# Polar metabolites in the animal-ventral V1 blastomere of 8-cell Xenopus laevis embryos (capillary electrophoresis MS, negative ion mode)

Single identified V1 blastomeres, which lie on the animal-ventral side of 8-cell frog embryos, were sampled by aspirating roughly 10 nL of their contents with a fine capillary. Metabolites were extracted in cold organic solvent and analysed by capillary electrophoresis–electrospray mass spectrometry. This page covers compounds detected as anions, complementing the cationic analysis of the same kind of cell.

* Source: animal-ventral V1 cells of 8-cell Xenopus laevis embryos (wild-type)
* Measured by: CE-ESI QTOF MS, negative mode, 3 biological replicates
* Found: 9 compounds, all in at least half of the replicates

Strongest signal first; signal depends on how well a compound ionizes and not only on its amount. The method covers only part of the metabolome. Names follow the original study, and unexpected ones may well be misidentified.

* Glutamic acid
* Lysine
* Glutamine
* Creatine
* Hypoxanthine
* Asparagine
* Pyridoxal
* Arginine
* Alanine

Glutamate, lysine and glutamine give the strongest signals. Creatine, hypoxanthine, asparagine and pyridoxal follow at much lower intensities. Because ionization efficiency differs between compounds, intensities are best compared for the same compound across samples rather than between compounds.